Serine/threonine and tyrosine phosphorylation in human platelets activated via GPVI with CRP-XL, with ADP, thromboxane and integrin blockade (1 to 140 of 840)

Washed platelets from healthy adult donors were left resting or stimulated for five minutes with cross-linked collagen-related peptide (CRP-XL), which clusters the collagen receptor GPVI and triggers ITAM signalling through its FcRγ chain. Both states received apyrase, which degrades released ADP, indomethacin, which blocks thromboxane A2 synthesis, and eptifibatide (Integrilin), which blocks integrin αIIbβ3. These additions restrict the response mostly to direct GPVI signalling rather than secondary feedback and aggregation. Phosphopeptides were enriched with titanium dioxide after a phosphotyrosine immunoprecipitation step and quantified with isobaric tags.

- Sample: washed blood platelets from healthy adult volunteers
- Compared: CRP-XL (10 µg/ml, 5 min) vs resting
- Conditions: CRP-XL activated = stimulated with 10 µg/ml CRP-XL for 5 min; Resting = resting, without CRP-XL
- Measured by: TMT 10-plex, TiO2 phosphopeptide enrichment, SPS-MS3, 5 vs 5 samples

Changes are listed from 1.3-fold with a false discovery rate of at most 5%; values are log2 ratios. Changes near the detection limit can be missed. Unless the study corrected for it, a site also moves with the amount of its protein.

Of 2086 phosphorylation sites tested, 516 were higher and 324 lower in “CRP-XL activated” than in “Resting”.

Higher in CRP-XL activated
{"symbol": "PMVK", "site": "T65", "protein_id": "Q15126", "name": "Phosphomevalonate kinase", "log2_fold_change": "+5.0", "replicates_agreeing": "5/5", "q": 0.003}
{"symbol": "ZSWIM8", "site": "S1836", "protein_id": "A7E2V4", "name": "Zinc finger SWIM domain-containing protein 8", "log2_fold_change": "+4.7", "replicates_agreeing": "5/5", "q": 0.0002}
{"symbol": "TGFB1I1", "site": "S164", "protein_id": "O43294", "name": "Transforming growth factor beta-1-induced transcript 1 protein", "log2_fold_change": "+4.6", "replicates_agreeing": "5/5", "q": 0.0009}
{"symbol": "SYK", "site": "Y364", "protein_id": "P43405", "name": "Tyrosine-protein kinase SYK", "log2_fold_change": "+4.2", "replicates_agreeing": "5/5", "q": "2e-05"}
{"symbol": "SNX29", "site": "T264", "protein_id": "Q8TEQ0", "name": "Sorting nexin-29", "log2_fold_change": "+4.1", "replicates_agreeing": "5/5", "q": 0.0007}
{"symbol": "TNFRSF14", "site": "S240", "protein_id": "Q92956", "name": "Tumor necrosis factor receptor superfamily member 14", "log2_fold_change": "+4.0", "replicates_agreeing": "5/5", "q": "8e-06"}
{"symbol": "PLCG2", "site": "Y1245", "protein_id": "P16885", "name": "1-phosphatidylinositol 4,5-bisphosphate phosphodiesterase gamma-2", "log2_fold_change": "+3.9", "replicates_agreeing": "5/5", "q": "2e-05"}
{"symbol": "CDC42EP3", "site": "S27", "protein_id": "Q9UKI2", "name": "Cdc42 effector protein 3", "log2_fold_change": "+3.5", "replicates_agreeing": "5/5", "q": "4e-05"}
{"symbol": "STMN1", "site": "S25", "protein_id": "P16949", "name": "Stathmin", "log2_fold_change": "+3.5", "replicates_agreeing": "5/5", "q": "1e-05"}
{"symbol": "F11R", "site": "S287", "protein_id": "Q9Y624", "name": "Junctional adhesion molecule A", "log2_fold_change": "+3.4", "replicates_agreeing": "5/5", "q": "7e-05"}
{"symbol": "MYCT1", "site": "S112", "protein_id": "Q8N699", "name": "Myc target protein 1", "log2_fold_change": "+3.4", "replicates_agreeing": "5/5", "q": 0.0001}
{"symbol": "SLC9A9", "site": "S612", "protein_id": "Q8IVB4", "name": "Sodium/hydrogen exchanger 9", "log2_fold_change": "+3.3", "replicates_agreeing": "5/5", "q": "4e-05"}
{"symbol": "EPS15", "site": "T668", "protein_id": "P42566", "name": "Epidermal growth factor receptor substrate 15", "log2_fold_change": "+3.2", "replicates_agreeing": "5/5", "q": "9e-05"}
{"symbol": "BANK1", "site": "S542", "protein_id": "Q8NDB2", "name": "B-cell scaffold protein with ankyrin repeats", "log2_fold_change": "+3.1", "replicates_agreeing": "5/5", "q": "6e-05"}
{"symbol": "SYTL4", "site": "S221", "protein_id": "Q96C24", "name": "Synaptotagmin-like protein 4", "log2_fold_change": "+3.1", "replicates_agreeing": "5/5", "q": 0.0002}
{"symbol": "VAMP5", "site": "S48", "protein_id": "O95183", "name": "Vesicle-associated membrane protein 5", "log2_fold_change": "+3.0", "replicates_agreeing": "5/5", "q": "1e-05"}
{"symbol": "CTTN", "site": "S432", "protein_id": "Q14247", "name": "Src substrate cortactin", "log2_fold_change": "+3.0", "replicates_agreeing": "5/5", "q": 0.009}
{"symbol": "NEXN", "site": "Y204", "protein_id": "Q0ZGT2", "name": "Nexilin", "log2_fold_change": "+3.0", "replicates_agreeing": "5/5", "q": "8e-06"}
{"symbol": "PRKCQ", "site": "S685", "protein_id": "Q04759", "name": "Protein kinase C theta type", "log2_fold_change": "+3.0", "replicates_agreeing": "5/5", "q": "8e-06"}
{"symbol": "LIMD1", "site": "S314", "protein_id": "Q9UGP4", "name": "LIM domain-containing protein 1", "log2_fold_change": "+3.0", "replicates_agreeing": "5/5", "q": 0.0002}
{"symbol": "DENND2C", "site": "S271", "protein_id": "Q68D51", "name": "DENN domain-containing protein 2C", "log2_fold_change": "+2.9", "replicates_agreeing": "5/5", "q": "5e-05"}
{"symbol": "SH3BP5", "site": "S407", "protein_id": "O60239", "name": "SH3 domain-binding protein 5", "log2_fold_change": "+2.8", "replicates_agreeing": "5/5", "q": 0.002}
{"symbol": "NEXN", "site": "S428", "protein_id": "Q0ZGT2", "name": "Nexilin", "log2_fold_change": "+2.8", "replicates_agreeing": "5/5", "q": 0.0002}
{"symbol": "SYK", "site": "Y323", "protein_id": "P43405", "name": "Tyrosine-protein kinase SYK", "log2_fold_change": "+2.8", "replicates_agreeing": "5/5", "q": "2e-05"}
{"symbol": "NEXN", "site": "S442", "protein_id": "Q0ZGT2", "name": "Nexilin", "log2_fold_change": "+2.7", "replicates_agreeing": "5/5", "q": "8e-06"}
{"symbol": "CARMIL1", "site": "S880", "protein_id": "Q5VZK9", "name": "F-actin-uncapping protein LRRC16A", "log2_fold_change": "+2.7", "replicates_agreeing": "5/5", "q": "8e-06"}
{"symbol": "AMOTL1", "site": "S241", "protein_id": "Q8IY63", "name": "Angiomotin-like protein 1", "log2_fold_change": "+2.6", "replicates_agreeing": "5/5", "q": "8e-06"}
{"symbol": "PDE3A", "site": "S428", "protein_id": "Q14432", "name": "cGMP-inhibited 3',5'-cyclic phosphodiesterase 3A", "log2_fold_change": "+2.6", "replicates_agreeing": "5/5", "q": 0.0003}
{"symbol": "IQGAP2", "site": "Y14", "protein_id": "Q13576", "name": "Ras GTPase-activating-like protein IQGAP2", "log2_fold_change": "+2.6", "replicates_agreeing": "5/5", "q": 0.0001}
{"symbol": "CCDC92", "site": "S211", "protein_id": "Q53HC0", "name": "Coiled-coil domain-containing protein 92", "log2_fold_change": "+2.6", "replicates_agreeing": "5/5", "q": "2e-05"}
{"symbol": "DOCK8", "site": "S451", "protein_id": "Q8NF50", "name": "Dedicator of cytokinesis protein 8", "log2_fold_change": "+2.5", "replicates_agreeing": "5/5", "q": 0.0001}
{"symbol": "PPP6R1", "site": "T725", "protein_id": "Q9UPN7", "name": "Serine/threonine-protein phosphatase 6 regulatory subunit 1", "log2_fold_change": "+2.5", "replicates_agreeing": "5/5", "q": 0.001}
{"symbol": "HDAC5", "site": "S662", "protein_id": "Q9UQL6", "name": "Histone deacetylase 5", "log2_fold_change": "+2.5", "replicates_agreeing": "5/5", "q": "8e-06"}
{"symbol": "LIMA1", "site": "S617", "protein_id": "Q9UHB6", "name": "LIM domain and actin-binding protein 1", "log2_fold_change": "+2.4", "replicates_agreeing": "5/5", "q": "1e-05"}
{"symbol": "RHBDF2", "site": "S323", "protein_id": "Q6PJF5", "name": "Inactive rhomboid protein 2", "log2_fold_change": "+2.4", "replicates_agreeing": "5/5", "q": 0.0003}
{"symbol": "BABAM1", "site": "S66", "protein_id": "Q9NWV8", "name": "BRISC and BRCA1-A complex member 1", "log2_fold_change": "+2.3", "replicates_agreeing": "5/5", "q": 0.0002}
{"symbol": "ITSN1", "site": "S981", "protein_id": "Q15811", "name": "Intersectin-1", "log2_fold_change": "+2.3", "replicates_agreeing": "5/5", "q": 0.0002}
{"symbol": "PLEKHF2", "site": "S226", "protein_id": "Q9H8W4", "name": "Pleckstrin homology domain-containing family F member 2", "log2_fold_change": "+2.3", "replicates_agreeing": "5/5", "q": "2e-05"}
{"symbol": "LRBA", "site": "S1488", "protein_id": "P50851", "name": "Lipopolysaccharide-responsive and beige-like anchor protein", "log2_fold_change": "+2.3", "replicates_agreeing": "5/5", "q": 0.0001}
{"symbol": "MTSS1", "site": "S315", "protein_id": "O43312", "name": "Protein MTSS 1", "log2_fold_change": "+2.3", "replicates_agreeing": "5/5", "q": 0.0005}
{"symbol": "IQGAP2", "site": "S16", "protein_id": "Q13576", "name": "Ras GTPase-activating-like protein IQGAP2", "log2_fold_change": "+2.3", "replicates_agreeing": "5/5", "q": "7e-05"}
{"symbol": "KIAA1191", "site": "S32", "protein_id": "Q96A73", "name": "Putative monooxygenase p33MONOX", "log2_fold_change": "+2.2", "replicates_agreeing": "5/5", "q": 0.0002}
{"symbol": "PHKA2", "site": "S729", "protein_id": "P46019", "name": "Phosphorylase b kinase regulatory subunit alpha, liver isoform", "log2_fold_change": "+2.2", "replicates_agreeing": "5/5", "q": 0.003}
{"symbol": "LGALSL", "site": "S22", "protein_id": "Q3ZCW2", "name": "Galectin-related protein", "log2_fold_change": "+2.2", "replicates_agreeing": "5/5", "q": 0.0002}
{"symbol": "JCAD", "site": "S696", "protein_id": "Q9P266", "name": "Junctional cadherin 5-associated protein", "log2_fold_change": "+2.2", "replicates_agreeing": "5/5", "q": "8e-05"}
{"symbol": "UBASH3B", "site": "S377", "protein_id": "Q8TF42", "name": "Ubiquitin-associated and SH3 domain-containing protein B", "log2_fold_change": "+2.2", "replicates_agreeing": "5/5", "q": "8e-06"}
{"symbol": "HNRNPK", "site": "S379", "protein_id": "P61978", "name": "Heterogeneous nuclear ribonucleoprotein K", "log2_fold_change": "+2.2", "replicates_agreeing": "5/5", "q": 0.002}
{"symbol": "SLC9A1", "site": "S703", "protein_id": "P19634", "name": "Sodium/hydrogen exchanger 1", "log2_fold_change": "+2.2", "replicates_agreeing": "5/5", "q": 0.0001}
{"symbol": "UBE2J1", "site": "S184", "protein_id": "Q9Y385", "name": "Ubiquitin-conjugating enzyme E2 J1", "log2_fold_change": "+2.2", "replicates_agreeing": "5/5", "q": "2e-05"}
{"symbol": "MAP2K2", "site": "T25", "protein_id": "P36507", "name": "Dual specificity mitogen-activated protein kinase kinase 2", "log2_fold_change": "+2.2", "replicates_agreeing": "5/5", "q": 0.0007}
{"symbol": "PITPNM2", "site": "S834", "protein_id": "Q9BZ72", "name": "Membrane-associated phosphatidylinositol transfer protein 2", "log2_fold_change": "+2.2", "replicates_agreeing": "5/5", "q": 0.0001}
{"symbol": "SYTL4", "site": "S520", "protein_id": "Q96C24", "name": "Synaptotagmin-like protein 4", "log2_fold_change": "+2.2", "replicates_agreeing": "5/5", "q": 0.0001}
{"symbol": "PPP1R9B", "site": "S100", "protein_id": "Q96SB3", "name": "Neurabin-2", "log2_fold_change": "+2.2", "replicates_agreeing": "5/5", "q": "8e-06"}
{"symbol": "FAM91A1", "site": "S332", "protein_id": "Q658Y4", "name": "Protein FAM91A1", "log2_fold_change": "+2.2", "replicates_agreeing": "5/5", "q": "4e-05"}
{"symbol": "SMTN", "site": "T791", "protein_id": "P53814", "name": "Smoothelin", "log2_fold_change": "+2.1", "replicates_agreeing": "5/5", "q": "1e-05"}
{"symbol": "FCER1G", "site": "T75", "protein_id": "P30273", "name": "High affinity immunoglobulin epsilon receptor subunit gamma", "log2_fold_change": "+2.1", "replicates_agreeing": "5/5", "q": "1e-05"}
{"symbol": "SPECC1", "site": "S54", "protein_id": "Q5M775", "name": "Cytospin-B", "log2_fold_change": "+2.1", "replicates_agreeing": "5/5", "q": 0.0001}
{"symbol": "CTNND1", "site": "S879", "protein_id": "O60716", "name": "Catenin delta-1", "log2_fold_change": "+2.1", "replicates_agreeing": "5/5", "q": "9e-05"}
{"symbol": "CLIC1", "site": "S156", "protein_id": "O00299", "name": "Chloride intracellular channel protein 1", "log2_fold_change": "+2.1", "replicates_agreeing": "5/5", "q": 0.004}
{"symbol": "SLC9A1", "site": "S723", "protein_id": "P19634", "name": "Sodium/hydrogen exchanger 1", "log2_fold_change": "+2.1", "replicates_agreeing": "5/5", "q": 0.001}
{"symbol": "CALD1", "site": "T753", "protein_id": "Q05682", "name": "Caldesmon", "log2_fold_change": "+2.1", "replicates_agreeing": "5/5", "q": 0.0004}
{"symbol": "EHBP1L1", "site": "S1273", "protein_id": "Q8N3D4", "name": "EH domain-binding protein 1-like protein 1", "log2_fold_change": "+2.1", "replicates_agreeing": "5/5", "q": 0.0002}
{"symbol": "PDE3A", "site": "S520", "protein_id": "Q14432", "name": "cGMP-inhibited 3',5'-cyclic phosphodiesterase 3A", "log2_fold_change": "+2.1", "replicates_agreeing": "5/5", "q": 0.002}
{"symbol": "CAMK2D", "site": "S330", "protein_id": "Q13557", "name": "Calcium/calmodulin-dependent protein kinase type II subunit delta", "log2_fold_change": "+2.1", "replicates_agreeing": "5/5", "q": "8e-06"}
{"symbol": "LATS2", "site": "S380", "protein_id": "Q9NRM7", "name": "Serine/threonine-protein kinase LATS2", "log2_fold_change": "+2.0", "replicates_agreeing": "5/5", "q": "9e-06"}
{"symbol": "MYCT1", "site": "S108", "protein_id": "Q8N699", "name": "Myc target protein 1", "log2_fold_change": "+2.0", "replicates_agreeing": "5/5", "q": "2e-05"}
{"symbol": "VAPB", "site": "S158", "protein_id": "O95292", "name": "Vesicle-associated membrane protein-associated protein B/C", "log2_fold_change": "+2.0", "replicates_agreeing": "5/5", "q": "4e-05"}
{"symbol": "SCYL2", "site": "S677", "protein_id": "Q6P3W7", "name": "SCY1-like protein 2", "log2_fold_change": "+2.0", "replicates_agreeing": "5/5", "q": 0.0001}
{"symbol": "CALD1", "site": "S518", "protein_id": "Q05682", "name": "Caldesmon", "log2_fold_change": "+2.0", "replicates_agreeing": "5/5", "q": 0.0003}
{"symbol": "TOR4A", "site": "S97", "protein_id": "Q9NXH8", "name": "Torsin-4A", "log2_fold_change": "+2.0", "replicates_agreeing": "5/5", "q": 0.0002}

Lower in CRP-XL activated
{"gene": "KSR1", "residue": "T270", "accession": "Q8IVT5", "protein": "Kinase suppressor of Ras 1", "log2_fold_change": -3.1, "replicates_agreeing": "5/5", "q": "8e-06"}
{"gene": "RIPOR3", "residue": "T832", "accession": "Q96MK2", "protein": "RIPOR family member 3", "log2_fold_change": -3.0, "replicates_agreeing": "5/5", "q": "6e-05"}
{"gene": "AGFG1", "residue": "T177", "accession": "P52594", "protein": "Arf-GAP domain and FG repeat-containing protein 1", "log2_fold_change": -2.9, "replicates_agreeing": "5/5", "q": "5e-05"}
{"gene": "LASP1", "residue": "T104", "accession": "Q14847", "protein": "LIM and SH3 domain protein 1", "log2_fold_change": -2.5, "replicates_agreeing": "5/5", "q": "1e-05"}
{"gene": "FRMD4B", "residue": "S639", "accession": "Q9Y2L6", "protein": "FERM domain-containing protein 4B", "log2_fold_change": -2.5, "replicates_agreeing": "5/5", "q": "8e-05"}
{"gene": "ERC1", "residue": "S14", "accession": "Q8IUD2", "protein": "ELKS/Rab6-interacting/CAST family member 1", "log2_fold_change": -2.3, "replicates_agreeing": "5/5", "q": "4e-05"}
{"gene": "PACS1", "residue": "T504", "accession": "Q6VY07", "protein": "Phosphofurin acidic cluster sorting protein 1", "log2_fold_change": -1.9, "replicates_agreeing": "5/5", "q": 0.0003}
{"gene": "PPP1R14A", "residue": "S26", "accession": "Q96A00", "protein": "Protein phosphatase 1 regulatory subunit 14A", "log2_fold_change": -1.9, "replicates_agreeing": "5/5", "q": "1e-05"}
{"gene": "PTPN18", "residue": "T393", "accession": "Q99952", "protein": "Tyrosine-protein phosphatase non-receptor type 18", "log2_fold_change": -1.9, "replicates_agreeing": "5/5", "q": "8e-05"}
{"gene": "MYL12A", "residue": "S19", "accession": "P19105", "protein": "Myosin regulatory light chain 12A", "log2_fold_change": -1.8, "replicates_agreeing": "5/5", "q": 0.0006}
{"gene": "PROSER2", "residue": "T146", "accession": "Q86WR7", "protein": "Proline and serine-rich protein 2", "log2_fold_change": -1.8, "replicates_agreeing": "5/5", "q": "4e-05"}
{"gene": "PLEKHO1", "residue": "T254", "accession": "Q53GL0", "protein": "Pleckstrin homology domain-containing family O member 1", "log2_fold_change": -1.8, "replicates_agreeing": "5/5", "q": "7e-05"}
{"gene": "ZYX", "residue": "S259", "accession": "Q15942", "protein": "Zyxin", "log2_fold_change": -1.8, "replicates_agreeing": "5/5", "q": "8e-06"}
{"gene": "MYL12A", "residue": "T18", "accession": "P19105", "protein": "Myosin regulatory light chain 12A", "log2_fold_change": -1.7, "replicates_agreeing": "5/5", "q": 0.006}
{"gene": "KSR1", "residue": "S334", "accession": "Q8IVT5", "protein": "Kinase suppressor of Ras 1", "log2_fold_change": -1.7, "replicates_agreeing": "5/5", "q": "8e-05"}
{"gene": "ZDHHC5", "residue": "T348", "accession": "Q9C0B5", "protein": "Palmitoyltransferase ZDHHC5", "log2_fold_change": -1.7, "replicates_agreeing": "5/5", "q": "7e-05"}
{"gene": "MAP4K4", "residue": "S715", "accession": "O95819", "protein": "Mitogen-activated protein kinase kinase kinase kinase 4", "log2_fold_change": -1.7, "replicates_agreeing": "5/5", "q": "5e-05"}
{"gene": "STIM1", "residue": "S575", "accession": "Q13586", "protein": "Stromal interaction molecule 1", "log2_fold_change": -1.6, "replicates_agreeing": "5/5", "q": 0.0002}
{"gene": "OSBPL11", "residue": "S181", "accession": "Q9BXB4", "protein": "Oxysterol-binding protein-related protein 11", "log2_fold_change": -1.6, "replicates_agreeing": "5/5", "q": "6e-05"}
{"gene": "OXR1", "residue": "S14", "accession": "Q8N573", "protein": "Oxidation resistance protein 1", "log2_fold_change": -1.6, "replicates_agreeing": "5/5", "q": 0.009}
{"gene": "WNK1", "residue": "S1261", "accession": "Q9H4A3", "protein": "Serine/threonine-protein kinase WNK1", "log2_fold_change": -1.6, "replicates_agreeing": "5/5", "q": "6e-05"}
{"gene": "ARPP19", "residue": "S62", "accession": "P56211", "protein": "cAMP-regulated phosphoprotein 19", "log2_fold_change": -1.5, "replicates_agreeing": "5/5", "q": "3e-05"}
{"gene": "RGCC", "residue": "S75", "accession": "Q9H4X1", "protein": "Regulator of cell cycle RGCC", "log2_fold_change": -1.5, "replicates_agreeing": "4/5", "q": 0.02}
{"gene": "RAPGEF2", "residue": "S1080", "accession": "Q9Y4G8", "protein": "Rap guanine nucleotide exchange factor 2", "log2_fold_change": -1.5, "replicates_agreeing": "5/5", "q": 0.007}
{"gene": "SPTAN1", "residue": "S1031", "accession": "Q13813", "protein": "Spectrin alpha chain, non-erythrocytic 1", "log2_fold_change": -1.5, "replicates_agreeing": "5/5", "q": 0.0001}
{"gene": "CRTC3", "residue": "S329", "accession": "Q6UUV7", "protein": "CREB-regulated transcription coactivator 3", "log2_fold_change": -1.5, "replicates_agreeing": "5/5", "q": "2e-05"}
{"gene": "NFATC2", "residue": "S326", "accession": "Q13469", "protein": "Nuclear factor of activated T-cells, cytoplasmic 2", "log2_fold_change": -1.5, "replicates_agreeing": "5/5", "q": 0.0001}
{"gene": "LRRFIP1", "residue": "S115", "accession": "Q32MZ4", "protein": "Leucine-rich repeat flightless-interacting protein 1", "log2_fold_change": -1.5, "replicates_agreeing": "5/5", "q": "1e-05"}
{"gene": "SLC9A1", "residue": "S599", "accession": "P19634", "protein": "Sodium/hydrogen exchanger 1", "log2_fold_change": -1.5, "replicates_agreeing": "5/5", "q": "1e-05"}
{"gene": "ATP7A", "residue": "S1463", "accession": "Q04656", "protein": "Copper-transporting ATPase 1", "log2_fold_change": -1.4, "replicates_agreeing": "5/5", "q": "4e-05"}
{"gene": "P2RY1", "residue": "S354", "accession": "P47900", "protein": "P2Y purinoceptor 1", "log2_fold_change": -1.4, "replicates_agreeing": "5/5", "q": "4e-05"}
{"gene": "EXOC1", "residue": "S470", "accession": "Q9NV70", "protein": "Exocyst complex component 1", "log2_fold_change": -1.4, "replicates_agreeing": "5/5", "q": 0.0001}
{"gene": "EXOC1", "residue": "S501", "accession": "Q9NV70", "protein": "Exocyst complex component 1", "log2_fold_change": -1.3, "replicates_agreeing": "5/5", "q": 0.0002}
{"gene": "ANKS1A", "residue": "S624", "accession": "Q92625", "protein": "Ankyrin repeat and SAM domain-containing protein 1A", "log2_fold_change": -1.3, "replicates_agreeing": "5/5", "q": 0.0003}
{"gene": "ITSN2", "residue": "S884", "accession": "Q9NZM3", "protein": "Intersectin-2", "log2_fold_change": -1.3, "replicates_agreeing": "5/5", "q": "7e-05"}
{"gene": "ATXN2", "residue": "S624", "accession": "Q99700", "protein": "Ataxin-2", "log2_fold_change": -1.3, "replicates_agreeing": "5/5", "q": "3e-05"}
{"gene": "ZDHHC5", "residue": "S529", "accession": "Q9C0B5", "protein": "Palmitoyltransferase ZDHHC5", "log2_fold_change": -1.2, "replicates_agreeing": "5/5", "q": 0.0009}
{"gene": "ANKS1A", "residue": "S677", "accession": "Q92625", "protein": "Ankyrin repeat and SAM domain-containing protein 1A", "log2_fold_change": -1.2, "replicates_agreeing": "5/5", "q": "8e-05"}
{"gene": "CDK17", "residue": "S92", "accession": "Q00537", "protein": "Cyclin-dependent kinase 17", "log2_fold_change": -1.2, "replicates_agreeing": "5/5", "q": 0.0001}
{"gene": "MARK3", "residue": "S469", "accession": "P27448", "protein": "MAP/microtubule affinity-regulating kinase 3", "log2_fold_change": -1.2, "replicates_agreeing": "5/5", "q": 0.0002}
{"gene": "SERINC3", "residue": "T379", "accession": "Q13530", "protein": "Serine incorporator 3", "log2_fold_change": -1.2, "replicates_agreeing": "5/5", "q": 0.004}
{"gene": "TANK", "residue": "S129", "accession": "Q92844", "protein": "TRAF family member-associated NF-kappa-B activator", "log2_fold_change": -1.2, "replicates_agreeing": "5/5", "q": 0.0001}
{"gene": "TSC22D4", "residue": "T206", "accession": "Q9Y3Q8", "protein": "TSC22 domain family protein 4", "log2_fold_change": -1.2, "replicates_agreeing": "5/5", "q": "4e-05"}
{"gene": "PSD4", "residue": "S143", "accession": "Q8NDX1", "protein": "PH and SEC7 domain-containing protein 4", "log2_fold_change": -1.2, "replicates_agreeing": "5/5", "q": 0.01}
{"gene": "MPP1", "residue": "S57", "accession": "Q00013", "protein": "55 kDa erythrocyte membrane protein", "log2_fold_change": -1.2, "replicates_agreeing": "5/5", "q": 0.0002}
{"gene": "ASAP1", "residue": "S843", "accession": "Q9ULH1", "protein": "Arf-GAP with SH3 domain, ANK repeat and PH domain-containing protein 1", "log2_fold_change": -1.1, "replicates_agreeing": "5/5", "q": 0.0002}
{"gene": "MAP4K4", "residue": "S842", "accession": "O95819", "protein": "Mitogen-activated protein kinase kinase kinase kinase 4", "log2_fold_change": -1.1, "replicates_agreeing": "5/5", "q": 0.0003}
{"gene": "SLAIN2", "residue": "S377", "accession": "Q9P270", "protein": "SLAIN motif-containing protein 2", "log2_fold_change": -1.1, "replicates_agreeing": "5/5", "q": 0.0001}
{"gene": "PI4KA", "residue": "S257", "accession": "P42356", "protein": "Phosphatidylinositol 4-kinase alpha", "log2_fold_change": -1.1, "replicates_agreeing": "5/5", "q": "4e-05"}
{"gene": "CAVIN2", "residue": "S287", "accession": "O95810", "protein": "Caveolae-associated protein 2", "log2_fold_change": -1.1, "replicates_agreeing": "5/5", "q": "4e-05"}
{"gene": "RAP1GAP2", "residue": "S505", "accession": "Q684P5", "protein": "Rap1 GTPase-activating protein 2", "log2_fold_change": -1.1, "replicates_agreeing": "5/5", "q": 0.0004}
{"gene": "ZYX", "residue": "S258", "accession": "Q15942", "protein": "Zyxin", "log2_fold_change": -1.1, "replicates_agreeing": "5/5", "q": 0.0001}
{"gene": "CC2D1B", "residue": "S528", "accession": "Q5T0F9", "protein": "Coiled-coil and C2 domain-containing protein 1B", "log2_fold_change": -1.1, "replicates_agreeing": "5/5", "q": "6e-05"}
{"gene": "AAK1", "residue": "S652", "accession": "Q2M2I8", "protein": "AP2-associated protein kinase 1", "log2_fold_change": -1.1, "replicates_agreeing": "5/5", "q": "7e-05"}
{"gene": "RAP1GAP2", "residue": "S507", "accession": "Q684P5", "protein": "Rap1 GTPase-activating protein 2", "log2_fold_change": -1.1, "replicates_agreeing": "5/5", "q": "4e-05"}
{"gene": "PPFIA1", "residue": "S1172", "accession": "Q13136", "protein": "Liprin-alpha-1", "log2_fold_change": -1.1, "replicates_agreeing": "5/5", "q": "7e-05"}
{"gene": "MARK2", "residue": "S456", "accession": "Q7KZI7", "protein": "Serine/threonine-protein kinase MARK2", "log2_fold_change": -1.1, "replicates_agreeing": "5/5", "q": "4e-05"}
{"gene": "CTTN", "residue": "Y421", "accession": "Q14247", "protein": "Src substrate cortactin", "log2_fold_change": -1.1, "replicates_agreeing": "5/5", "q": 0.0002}
{"gene": "LRBA", "residue": "S1787", "accession": "P50851", "protein": "Lipopolysaccharide-responsive and beige-like anchor protein", "log2_fold_change": -1.1, "replicates_agreeing": "5/5", "q": 0.002}
{"gene": "SRRM1", "residue": "S653", "accession": "Q8IYB3", "protein": "Serine/arginine repetitive matrix protein 1", "log2_fold_change": -1.0, "replicates_agreeing": "5/5", "q": 0.0003}
{"gene": "ITSN2", "residue": "S889", "accession": "Q9NZM3", "protein": "Intersectin-2", "log2_fold_change": -1.0, "replicates_agreeing": "5/5", "q": 0.0008}
{"gene": "ITSN2", "residue": "S210", "accession": "Q9NZM3", "protein": "Intersectin-2", "log2_fold_change": -1.0, "replicates_agreeing": "5/5", "q": 0.0001}
{"gene": "KIF13B", "residue": "S1391", "accession": "Q9NQT8", "protein": "Kinesin-like protein KIF13B", "log2_fold_change": -1.0, "replicates_agreeing": "5/5", "q": 0.0002}
{"gene": "MAP1B", "residue": "S1427", "accession": "P46821", "protein": "Microtubule-associated protein 1B", "log2_fold_change": -1.0, "replicates_agreeing": "5/5", "q": 0.002}
{"gene": "TMCC2", "residue": "S464", "accession": "O75069", "protein": "Transmembrane and coiled-coil domains protein 2", "log2_fold_change": -1.0, "replicates_agreeing": "5/5", "q": 0.0002}
{"gene": "EIF5B", "residue": "S137", "accession": "O60841", "protein": "Eukaryotic translation initiation factor 5B", "log2_fold_change": -1.0, "replicates_agreeing": "5/5", "q": "6e-05"}
{"gene": "RAB12", "residue": "S21", "accession": "Q6IQ22", "protein": "Ras-related protein Rab-12", "log2_fold_change": -1.0, "replicates_agreeing": "5/5", "q": "9e-05"}
{"gene": "TRPC6", "residue": "S839", "accession": "Q9Y210", "protein": "Short transient receptor potential channel 6", "log2_fold_change": -1.0, "replicates_agreeing": "5/5", "q": 0.009}
{"gene": "DENND2C", "residue": "T74", "accession": "Q68D51", "protein": "DENN domain-containing protein 2C", "log2_fold_change": -1.0, "replicates_agreeing": "5/5", "q": 0.0001}
{"gene": "INF2", "residue": "S1147", "accession": "Q27J81", "protein": "Inverted formin-2", "log2_fold_change": -0.9, "replicates_agreeing": "5/5", "q": 0.002}

Known core GPVI effectors rise strongly, including SYK at Y323 and Y364 and PLCG2 at Y1245, alongside cytoskeletal regulators such as cortactin, nexilin and CARMIL1. Several sites fall, among them two on the Ras/MAPK scaffold KSR1 and the regulatory light chain MYL12A at T18/S19. Because the phosphopeptides are not normalised to protein amount, a change could partly reflect protein redistribution, though protein levels are unlikely to shift much within five minutes.